== Flavobacterium johnsoniae Fjoh_0069 (Hypothetical lipoprotein) ==

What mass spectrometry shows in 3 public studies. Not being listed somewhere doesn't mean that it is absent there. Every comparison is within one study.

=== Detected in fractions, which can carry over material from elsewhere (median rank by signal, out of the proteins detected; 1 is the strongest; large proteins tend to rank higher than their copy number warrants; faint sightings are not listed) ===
* cultured cells, culture medium [no. 310 of 1200 (1 study)]

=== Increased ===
* membranes of Flavobacterium johnsoniae UW101 bamA depletion strain grown in CYE medium; BamA depletion (aTC removed 6 h) vs BamA induced (with aTC): 4.3× (n=3)

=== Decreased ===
* outer membrane fraction of Flavobacterium johnsoniae UW101 grown in CYE medium; lolB1 deletion vs wild type: 4× (n=5)